# Lrrc39 (Leucine-rich repeat-containing protein 39), Mus musculus

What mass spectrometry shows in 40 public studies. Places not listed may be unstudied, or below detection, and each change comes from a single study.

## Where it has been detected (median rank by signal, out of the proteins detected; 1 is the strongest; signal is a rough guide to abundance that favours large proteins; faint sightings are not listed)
• skeletal muscle fibers	#700 of 1800 (1 study)
• right ventricle	#1600 of 4800 (2 studies, 1100 to 2100)
• soleus muscle	#1800 of 4900 (4 studies, 940 to 2600)
• cardiomyocytes	#2000 of 5800 (2 studies, 1900 to 2200)
• quadriceps muscle	#1900 of 4700 (2 studies, 1300 to 2400)
• heart left ventricle	#2100 of 5100 (1 study)
• gastrocnemius muscle	#2000 of 4700 (2 studies, 1800 to 2300)
• left ventricle	#2100 of 4800 (3 studies, 1000 to 2200)
• triceps brachii muscle	#1400 of 2000 (1 study)
• heart	#2100 of 4500 (20 studies, middle half 1700 to 2600)
• saliva	#1700 of 2700 (1 study)
• heart infarct border zone	#2000 of 2900 (1 study)
• skeletal muscle	#2300 of 3800 (7 studies, 1900 to 3400)
• diaphragm	#3200 of 6100 (1 study)

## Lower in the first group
• heart tissue of mice | heterozygous Chchd10 mutant knock-in vs wild type | 1.4× (n=4)
• hearts of mice | AAV wild-type Rbm20 vs PBS, in wild-type mice | 1.5× (n=4)
• NP-40 soluble fraction of left ventricles of 14-17 week old mice | Rbm20 P635L knock-in vs wild type | 1.5× (n=6)
• NP-40 soluble fraction of left ventricles of 14-17 week old mice | Rbm20 R636Q knock-in vs wild type | 1.6× (n=6)
• right ventricle of adult mice | chronic hypoxia vs standard chow diet (normoxia) | 1.6× (n=4)